Cyp2c68, Cytochrome P450, family 2, subfamily c, polypeptide 68, Mus musculus

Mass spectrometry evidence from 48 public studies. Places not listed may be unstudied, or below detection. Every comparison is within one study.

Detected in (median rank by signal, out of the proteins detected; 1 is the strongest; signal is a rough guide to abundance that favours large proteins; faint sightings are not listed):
* liver  #1700 of 5300 (39 studies, middle half 1100 to 2200)
* intestine  #2400 of 7600 (3 studies, 1900 to 3300)
* intestinal epithelial cells  #2900 of 7300 (1 study)
* hepatocytes  #3300 of 7100 (2 studies, 1900 to 4800)
* small intestine epithelium  #2900 of 4900 (1 study)
* large intestine  #3900 of 7300 (1 study)

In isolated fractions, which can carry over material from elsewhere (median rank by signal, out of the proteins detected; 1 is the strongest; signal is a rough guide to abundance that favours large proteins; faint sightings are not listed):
* intestine, integral membranes  #450 of 1900 (1 study)
* liver, mitochondria  #470 of 1600 (1 study)
* liver, post-nuclear supernatant  #760 of 3800 (1 study)
* liver, extracellular matrix  #840 of 2800 (1 study)
* liver, nuclear extract  #1400 of 6500 (1 study)

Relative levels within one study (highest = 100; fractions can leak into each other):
* liver 100, brain 1, kidney 1
* liver 100, large intestine 18, small intestine 15

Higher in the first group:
* liver of C57BL/6J mice; 4 weeks vs 1 week of age: 2.2x (n=10)

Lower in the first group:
* intestinal epithelial cells isolated from the colon of mice; wild-type Citrobacter rodentium infection vs uninfected: 4.4x (n=2)
* ultrapure mitochondria isolated from liver of adult male C57BL/6N mice on a high-fat diet vs ultrapure mitochondria isolated from liver of adult male C57BL/6N mice on a chow diet; high-fat diet vs chow diet, both vehicle-treated: 1.9x (n=3)
* livers of adult female mice after 24 h fasting; hepatocyte Tsc1 knockout with RagA GTP vs wild type: 1.8x (n=4)

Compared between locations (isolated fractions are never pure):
* Mus musculus nuclear extract; kidney vs liver, ZT4: quantified only in Liver ZT4 (n=3)
* Mus musculus nuclear extract; kidney vs liver, ZT7: quantified only in Liver ZT7 (n=3)
* Mus musculus nuclear extract; kidney vs liver, ZT10: quantified only in Liver ZT10 (n=3)
* hepatocytes sorted by CD73 and E-cadherin from mouse liver; lobule layer 8 vs lobule layer 1: 9.5x lower (n=5)
* Mus musculus; liver vs brain: 70x higher (n=2)
* Mus musculus nuclear extract; lung vs liver, ZT10: quantified only in Liver ZT10 (n=3)